# BRWD1, Bromodomain and WD repeat-containing protein 1, Homo sapiens

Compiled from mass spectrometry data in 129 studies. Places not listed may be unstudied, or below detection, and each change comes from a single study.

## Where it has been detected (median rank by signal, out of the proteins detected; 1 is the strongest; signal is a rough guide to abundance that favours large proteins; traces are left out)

- D283 Med cells [rank 1800 of 9600 (1 study)]
- heart left ventricle [rank 1400 of 2500 (1 study)]
- iPSC-derived neurons [rank 2600 of 7500 (2 studies, 1200 to 4000)]
- iPSC-derived cardiomyocytes [rank 3300 of 11000 (1 study)]
- OCI-Ly1 cells [rank 2800 of 7900 (1 study)]
- induced neurons [rank 3000 of 7600 (1 study)]
- brain [rank 3000 of 6300 (1 study)]
- RCC4 cells [rank 3100 of 6300 (1 study)]
- KBM-7 cells [rank 3500 of 7500 (1 study)]
- H4 cells [rank 3000 of 5100 (1 study)]
- BT-20 cells [rank 3800 of 8100 (1 study)]
- induced pluripotent stem cells [rank 3800 of 7700 (6 studies, 2300 to 6600)]
- GSC456 glioblastoma stem cells [rank 3600 of 7000 (1 study)]
- MCF7 cells [rank 3900 of 7800 (9 studies, middle half 2300 to 5200)]
- trophectoderm-like cells [rank 4100 of 8600 (1 study)]
- Flp-In T-REx 293 cells [rank 4100 of 8300 (1 study)]
- THP-1 macrophages (Homo sapiens with Vaccinia virus) [rank 3900 of 7200 (1 study)]
- embryoid bodies [rank 4000 of 7200 (1 study)]
- BT-474 cells [rank 4200 of 8000 (2 studies, 3400 to 5000)]
- THP-1 macrophages [rank 4000 of 7100 (1 study)]
- JJN-3 cells [rank 4600 of 8400 (1 study)]
- SET-2 cells [rank 3900 of 5900 (1 study)]
- RKO cells [rank 4300 of 7100 (2 studies, 3700 to 4800)]
- HFFF-TERT fibroblasts [rank 3800 of 5700 (1 study)]
- 2-cell embryo [rank 4000 of 6100 (1 study)]
- cancer cell lines [rank 4400 of 7300 (1 study)]
- cervical squamous cell carcinoma cells [rank 4100 of 6300 (1 study)]
- PC-3 cells [rank 4900 of 9000 (1 study)]
- pluripotent stem cells [rank 3900 of 5600 (1 study)]
- HFFF-TERT fibroblasts (Homo sapiens with Vaccinia virus) [rank 4000 of 5800 (1 study)]
- SH-SY5Y cells [rank 5100 of 9500 (2 studies, 5000 to 5200)]
- MM.1S cells [rank 4500 of 7000 (3 studies, 3000 to 4600)]
- PSN1 cells [rank 5000 of 8900 (1 study)]
- NCI-H929 cells [rank 4900 of 8500 (1 study)]
- SUM159PT cells [rank 4300 of 6400 (1 study)]
- A549 cells (Homo sapiens with Influenza A virus) [rank 5000 of 8600 (1 study)]
- AsPC-1 cells [rank 4400 of 6700 (1 study)]
- T47D cells [rank 4500 of 6900 (1 study)]
- MCF7 and T47D cells [rank 4700 of 7400 (1 study)]
- OVCAR-3 cells [rank 5100 of 8700 (2 studies, 4800 to 5300)]
- LNCaP cells [rank 5100 of 8800 (1 study)]
- HEK293 cells [rank 5000 of 8400 (6 studies, 1200 to 7400)]
- 22Rv1 cells [rank 4700 of 7300 (1 study)]
- NB1 cells [rank 5000 of 8300 (2 studies, 4400 to 5600)]
- prostate cancer cells [rank 5400 of 9600 (1 study)]
- Jurkat cells [rank 5200 of 8800 (2 studies, 4400 to 6000)]
- N/TERT-1 keratinocytes [rank 4700 of 6900 (1 study)]
- U937 cells [rank 4800 of 7300 (1 study)]
- A-498 cells [rank 4900 of 7400 (1 study)]
- K562 cells [rank 4800 of 7300 (5 studies, 3700 to 5600)]
- MIA PaCa-2 cells [rank 5000 of 7800 (2 studies, 4800 to 5200)]
- A549 cells [rank 5200 of 8500 (2 studies, 4900 to 5600)]
- embryonic stem cells [rank 5200 of 8300 (2 studies, 4000 to 6300)]
- HEK293T cells [rank 5100 of 8000 (6 studies, 3000 to 6200)]
- OV231 cells [rank 4900 of 7200 (1 study)]
- MV4-11 cells [rank 5200 of 8100 (2 studies, 4300 to 6200)]
- CD4+ T cells [rank 5200 of 7700 (1 study)]
- HCT116 cells [rank 5400 of 8300 (5 studies, 4000 to 6200)]
- LS180 cells [rank 6200 of 11000 (1 study)]
- T-ALL cells [rank 5100 of 7500 (1 study)]
- HT-29 cells [rank 5400 of 8300 (2 studies, 4400 to 6400)]
- MDA-MB-468 cells [rank 6200 of 11000 (1 study)]
- kidney tubular epithelial cells [rank 5800 of 9200 (1 study)]
- SNU-C5 cells (Homo sapiens with Escherichia coli) [rank 6000 of 9100 (1 study)]
- HT-1080 cells [rank 5900 of 8900 (1 study)]
- SK-MEL-28 cells [rank 6700 of 11000 (1 study)]
- NCI-H660 cells [rank 6300 of 9500 (1 study)]
- KCNR cells [rank 6100 of 8700 (1 study)]
- Merkel cell carcinoma xenograft tumor (Homo sapiens with Mus musculus) [rank 7300 of 11000 (1 study)]

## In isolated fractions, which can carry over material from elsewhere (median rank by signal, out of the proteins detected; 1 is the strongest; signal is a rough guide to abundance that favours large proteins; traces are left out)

- cardiac progenitor cells, extracellular vesicles [rank 65 of 1100 (1 study)]
- MDA-MB-231 cells, mitochondria [rank 120 of 2100 (1 study)]
- MCF-12F cells, mitochondria [rank 130 of 2100 (1 study)]
- T47D cells, mitochondria [rank 190 of 2100 (1 study)]

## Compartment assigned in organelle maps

- nucleus [NCI-H1975 cells, NCI-H2009 cells, NCI-H727 cells, HEK293 cells]
- mitochondrion (UniProt gives cytoplasm and nucleus) [MRC-5 cells, fibroblasts]
- nucleus, including nucleolus [HCC827 cells, MCF7 cells, NCI-H322 cells]

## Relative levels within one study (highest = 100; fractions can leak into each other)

- MCF7 cells 100, HCC1954 cells 90, LCC2 cells 84, HCC1937 cells 74, down to BT-549 cells 50
- MCF7 cells 100, SUM149PT cells 78, T47D cells 75, HCC1419 cells 71, down to CAL-51 cells 45
- induced pluripotent stem cells 100, RKO cells 78, HT-29 cells 55
- induced pluripotent stem cells 100, iPSC-derived endothelial cells 10, HUVEC 8

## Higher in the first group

- human A375 melanoma cells; CR-1-31-B (10 nM, 36 h) vs DMSO: 3.5-fold (n=4)
- BRAF-inhibitor-resistant human A375R melanoma cells selected with PLX4032; CR-1-31-B (10 nM, 36 h) vs DMSO: 2-fold (n=4)
- BRAF-inhibitor-resistant human A375R melanoma cells selected with PLX4032 vs human A375 melanoma cells; BRAF-inhibitor-resistant A375R vs parental A375, both DMSO-treated: 1.8-fold (n=4)
- human AC16 cardiomyocyte cell line cells; shRPL3 with RPL3L expression vs parental RPL3-expressing cells, both with doxycycline for 8 days: 1.6-fold (n=3)
- human HEK293T cells; MLN4924 (2 µM, 24 h) vs DMSO: 2.6-fold (n=3)
- human HEK293T cells; miR-34a vs negative control siRNA: 1.3-fold (n=5)
- human HEK293T cells; MLN4924 vs DMSO in complete medium: 1.9-fold (n=4)
- human HEK293T cells; MLN4924 vs DMSO in cysteine-free medium: 1.8-fold (n=4)
- human Huh7 hepatoma cells; MERS-CoV infection (24 h) vs mock: 1.3-fold (n=3)
- human induced pluripotent stem cells 201B7 vs human dermal fibroblasts HDF1388 in culture; iPSC 201B7 vs parental dermal fibroblasts: 2-fold (n=3)
- early-stage non-small cell lung cancer tumours; squamous cell carcinoma vs adenocarcinoma: 1.4-fold (n=32)
- early-stage non-small cell lung cancer tumours; large cell neuroendocrine carcinoma vs adenocarcinoma: 1.5-fold (n=10)
- tissue-engineered human veins; reconditioning with whole blood vs decellularized: 1.6-fold (n=15)

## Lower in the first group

- human clear cell renal cell carcinoma (ccRCC) cell line cells; STBD1 siRNA knockdown vs control siRNA: 2.8-fold (n=3)
- 10-week cortical organoids differentiated from human induced pluripotent stem cells vs human induced pluripotent stem cells (UCLiOO017-A-1 line); cortical organoids (IDMA medium) vs undifferentiated iPSCs: quantified only in iPSC (n=3)
- cultured human cells; covalent PIN1 inhibitor CL41 vs DMSO: 1.6-fold (n=2)
- cultured human cells; covalent PIN1 inhibitor CL71 vs DMSO: 1.5-fold (n=2)
- cultured human cells (FamB set); Torin plus CK2 inhibitor vs Torin alone: 2.8-fold (n=4)
- human DU145 prostate cancer cells; menadione vs untreated: 2.2-fold (n=4)
- embryoid bodies differentiated from human HS980 embryonic stem cells vs human HS980 embryonic stem cells; embryoid body differentiation vs undifferentiated stem cells: 1.4-fold (n=3)
- patient-derived GNS166 glioma stem cells cultured as adherent neural stem cell cultures; 5 µM FRB44 vs untreated: 1.7-fold (n=4)
- human GSC456 glioblastoma stem cells; YRDC knockdown vs control knockdown, both in high threonine medium: 3.5-fold (n=4)
- human HCT-116 colon cancer cells; CB039 (24 h) vs DMSO: 1.6-fold (n=4)
- human HEK293 cells; BI03058451 (1 µM, 24 h) vs DMSO: 1.4-fold (n=3)
- human HEK293 wild-type cells; hypoxia (1% O2, 1 week) vs normoxia (21% O2): 2.4-fold (n=3)
- proliferative early-passage human IMR90 lung fibroblasts; DMAG-17 (3 days) vs untreated: quantified only in untreated (n=3)
- H9 human embryonic stem cells differentiating into induced neurons by NGN2 induction; day 2 vs day 0 of neuronal differentiation: 1.3-fold (n=2)
- H9 human embryonic stem cells differentiating into induced neurons by NGN2 induction; day 4 vs day 0 of neuronal differentiation: 1.6-fold (n=2)
- H9 human embryonic stem cells differentiating into induced neurons by NGN2 induction; day 6 vs day 0 of neuronal differentiation: 1.7-fold (n=2)
- H9 human embryonic stem cells differentiating into induced neurons by NGN2 induction; day 8 vs day 0 of neuronal differentiation: 1.8-fold (n=2); this study has 2 more such comparisons
- human iPSC-derived endothelial cells vs human induced pluripotent stem cells; iPSC-derived endothelial cells (day 21) vs undifferentiated iPSCs: 9.5-fold (n=3)
- human induced pluripotent stem cells differentiated into keratinocytes in culture; day 17 of differentiation vs day 0: 3.3-fold (n=5)
- human KOLF2.1J iPSCs differentiated into neurons in culture; day 10 of neuronal differentiation vs undifferentiated iPSCs: 2.7-fold (n=5)
- human KOLF2.1J iPSCs differentiated into neurons in culture; day 14 of neuronal differentiation vs undifferentiated iPSCs: 2.8-fold (n=5)
- human KOLF2.1J iPSCs differentiated into neurons in culture; day 21 of neuronal differentiation vs undifferentiated iPSCs: 7.1-fold (n=5)
- human MDA-MB-231 breast cancer cells; palbociclib (7 days) vs DMSO, in serum-containing medium: 1.5-fold (n=2)
- human MDA-MB-231 breast cancer cells; palbociclib (7 days) vs DMSO, serum-free medium for the last 24 h: 1.4-fold (n=3)
- human PANC-1 pancreatic cancer cells; RMC-7977 (168 h) vs DMSO: 1.7-fold (n=3)
- human SH-SY5Y neuroblastoma cells; differentiated vs undifferentiated, wild type: 2.3-fold (n=3)

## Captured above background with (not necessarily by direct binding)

- RIME pull-downs from human 42D enzalutamide-resistant prostate cancer cells; ARNTL pull-down vs IgG, enzalutamide-resistant 42D cells: quantified only in ARNTL 42D (n=4)
- APEX2 proximity-labelling streptavidin pull-downs from human HEK293 Flp-In T-REx cells; APEX2-ULK1 vs APEX2 alone, both with FIP200 siRNA: 2.3-fold (n=3)
- RIME pull-downs from human LNCaP prostate cancer cells; ARNTL pull-down vs IgG, cells in FBS: quantified only in ARNTL FBS (n=4)
- RIME pull-downs from human LNCaP prostate cancer cells; ARNTL pull-down vs IgG, cells treated with enzalutamide for 48 h: quantified only in ARNTL enzalutamide (n=4)
- BioID proximity-labelled proteins from human T-REx HEK293 cells; NS5 BioID vs negative control: 5.9-fold (n=4)

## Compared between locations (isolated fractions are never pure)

- Homo sapiens cardiac progenitor cells extracellular vesicles; P2 subpopulation vs unfractionated bulk sEVs: 3.5-fold higher (n=4)
- small extracellular vesicles from human cardiac progenitor cell cultures, SEC-separated; P1 vs P2 subpopulation: 10-fold lower (n=4)
- Homo sapiens foreskin fibroblasts; nuclear vs cytoplasmic fraction, mock-infected: quantified only in Nucleus mock (n=3)
- Homo sapiens; HT-29 cells vs iPSCs: 1.8-fold lower (n=3)
- Homo sapiens; HUVECs vs iPSCs: 11-fold lower (n=3)

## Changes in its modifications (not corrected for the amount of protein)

- K1747 acetylation (Q9NSI6): human HAP1 cells; MS-275 (3 µM, 24 h) vs untreated: 2.1-fold higher (n=3)
- S1475 phosphorylation (Q9NSI6): human OVCAR5 ovarian cancer cells; cisplatin for 24 h vs untreated, V5 control cells: 2.1-fold lower (n=4)
- S1475 phosphorylation (Q9NSI6): human RPE-1 retinal pigment epithelial cells; DYRK1A(WT)-SFB overexpression vs parental: 1.3-fold lower (n=4)
- S1475 phosphorylation (Q9NSI6): human SW-480 colorectal adenocarcinoma cells; LB-100 (4 µM, 12 h) vs untreated: 1.5-fold lower (n=4)
- S1788 phosphorylation (Q9NSI6): human OVCAR5 ovarian cancer cells; cisplatin for 24 h vs untreated, V5 control cells: 2.7-fold higher (n=4)
- S1788 phosphorylation (Q9NSI6): human OVCAR5 ovarian cancer cells; cisplatin for 24 h vs untreated, V5-CT45 cells: 4.8-fold higher (n=4)
- S1793 phosphorylation (Q9NSI6): human BL-2 Burkitt lymphoma cells; 30 min anti-IgM stimulation vs unstimulated, both with DMSO solvent: 1.4-fold lower (n=2)
- S1793 phosphorylation (Q9NSI6): human OVCAR5 ovarian cancer cells; cisplatin for 24 h vs untreated, V5 control cells: 2.7-fold higher (n=4)
- S1793 phosphorylation (Q9NSI6): human OVCAR5 ovarian cancer cells; cisplatin for 24 h vs untreated, V5-CT45 cells: 4.4-fold higher (n=4)
- S1904 and/or S1905 and/or S1907 phosphorylation (Q9NSI6): human HCT116 cells; Salmonella infection (30 min) vs uninfected: 1.6-fold higher (n=3)
- S1904 and/or S1905 and/or S1907 phosphorylation (Q9NSI6): human OVCAR5 ovarian cancer cells; cisplatin for 24 h vs untreated, V5 control cells: 2.1-fold higher (n=4)
- S1904 and/or S1905 and/or S1907 phosphorylation (Q9NSI6): human OVCAR5 ovarian cancer cells; cisplatin for 24 h vs untreated, V5-CT45 cells: 2.8-fold higher (n=4)
- S2018 and/or S2020 phosphorylation (Q9NSI6): human OVCAR5 ovarian cancer cells; cisplatin for 24 h vs untreated, V5 control cells: 3.5-fold higher (n=4)
- S2018 and/or S2020 phosphorylation (Q9NSI6): human OVCAR5 ovarian cancer cells; cisplatin for 24 h vs untreated, V5-CT45 cells: 2.9-fold higher (n=4)
- S2063 phosphorylation (Q9NSI6): human pancreatic ductal adenocarcinoma cells; copanlisib (24 h) vs vehicle control (24 h): 1.9-fold lower (n=3)
- S2063 phosphorylation (Q9NSI6): human pancreatic ductal adenocarcinoma cells; copanlisib plus subasumstat (24 h) vs vehicle control (24 h): 1.8-fold lower (n=3)
- S2131 phosphorylation (Q9NSI6): human OVCAR5 ovarian cancer cells; cisplatin for 24 h vs untreated, V5 control cells: quantified only in V5 untreated (n=4)
- S2131 phosphorylation (Q9NSI6): human SU-DHL-4 cells; additional 10% serum (10 min) vs untreated: 4.6-fold higher (n=4)
- S2293 phosphorylation (Q9NSI6): human pancreatic ductal adenocarcinoma cells; copanlisib (24 h) vs vehicle control (24 h): 1.8-fold higher (n=3)
- S2293 phosphorylation (Q9NSI6): human pancreatic ductal adenocarcinoma cells; copanlisib plus subasumstat (24 h) vs vehicle control (24 h): 1.7-fold higher (n=3)
- S696 phosphorylation (Q9NSI6): human A549 cells; HBSS starvation (1 h) vs fed DMEM: 2.5-fold higher (n=6)
- S696 phosphorylation (Q9NSI6): human BT-474 cells; 10% serum (10 min) vs untreated: 2.4-fold higher (n=4)
- S696 phosphorylation (Q9NSI6): human cardiac myocytes (HCM) in culture; 10% serum (10 min) vs untreated: 2.5-fold higher (n=4)
- S696 phosphorylation (Q9NSI6): human DLD-1 cells; 10% serum (10 min) vs untreated: 2.7-fold higher (n=4)
- S696 phosphorylation (Q9NSI6): human HaCaT cells; 10% serum (10 min) vs untreated: 4.2-fold higher (n=4)
- S696 phosphorylation (Q9NSI6): human HCT116 cells; Salmonella infection (30 min) vs uninfected: 2.9-fold higher (n=3)
- S696 phosphorylation (Q9NSI6): human HCT116 cells; Salmonella infection (2 h) vs uninfected: 2-fold higher (n=3)
- S696 phosphorylation (Q9NSI6): human hepatocellular carcinoma cells, phosphopeptide-enriched; glucagon vs vehicle: 7.5-fold higher (n=4)
- S696 phosphorylation (Q9NSI6): human MIA PaCa-2 cells; 10% serum (10 min) vs untreated: 2-fold higher (n=4)
- S696 phosphorylation (Q9NSI6): human ML-1 cells; 10% serum (10 min) vs untreated: 1.7-fold higher (n=4)
- S696 phosphorylation (Q9NSI6): human PANC-1 pancreatic carcinoma cells; vvDD-IL2 vaccinia virus infection vs mock: 1.4-fold higher (n=4)
- S696 phosphorylation (Q9NSI6): human SW-480 colorectal adenocarcinoma cells; LB-100 (4 µM, 12 h) vs untreated: 2.1-fold higher (n=4)
- S710 phosphorylation (Q9NSI6): human A549 cells; HBSS starvation (1 h) vs fed DMEM: 3.2-fold lower (n=6)
- S786 phosphorylation (Q9NSI6): human HaCaT cells; 10% serum (10 min) vs untreated: 10-fold higher (n=4)
- T391 phosphorylation (Q9NSI6): human retinal pigment epithelial cells; okadaic acid vs untreated: 3.2-fold higher (n=3)